Des – desmin, Cavia porcellus [XP_003464043.1]

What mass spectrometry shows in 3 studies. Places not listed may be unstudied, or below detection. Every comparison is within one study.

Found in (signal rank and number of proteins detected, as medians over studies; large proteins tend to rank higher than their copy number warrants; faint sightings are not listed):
- choroid — #160 of 6700 (1 study)
- sclera — #340 of 6100 (1 study)
- cochlea — #540 of 1300 (1 study)

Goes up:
- aortic constriction plus isoproterenol heart failure vs sham control, in left ventricle free wall of guinea pig hearts: 1.7-fold (n=4)

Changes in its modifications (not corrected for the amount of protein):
- S28 phosphorylation (XP_003464043.1): aortic constriction plus isoproterenol heart failure vs sham control, in left ventricle free wall of guinea pig hearts: 1.5-fold lower (n=4)
- S32 phosphorylation (XP_003464043.1): aortic constriction plus isoproterenol heart failure vs sham control, in left ventricle free wall of guinea pig hearts: 1.8-fold lower (n=4)
- S360 phosphorylation (XP_003464043.1): aortic constriction plus isoproterenol heart failure vs sham control, in left ventricle free wall of guinea pig hearts: 1.5-fold lower (n=4)
- S363 phosphorylation (XP_003464043.1): aortic constriction plus isoproterenol heart failure vs sham control, in left ventricle free wall of guinea pig hearts: 1.4-fold lower (n=4)
- S434 phosphorylation (XP_003464043.1): aortic constriction plus isoproterenol heart failure vs sham control, in left ventricle free wall of guinea pig hearts: 1.5-fold lower (n=4)
- S440 phosphorylation (XP_003464043.1): aortic constriction plus isoproterenol heart failure vs sham control, in left ventricle free wall of guinea pig hearts: 2.4-fold higher (n=4)
- S440 phosphorylation (XP_003464043.1): SB p38 inhibitor treatment vs no inhibitor, both in aortic constriction plus isoproterenol heart failure, in left ventricle free wall of guinea pig hearts: 2.5-fold lower (n=4)
- T424 phosphorylation (XP_003464043.1): aortic constriction plus isoproterenol heart failure vs sham control, in left ventricle free wall of guinea pig hearts: 1.6-fold lower (n=4)
- T59 phosphorylation (XP_003464043.1): aortic constriction plus isoproterenol heart failure vs sham control, in left ventricle free wall of guinea pig hearts: 1.6-fold higher (n=4)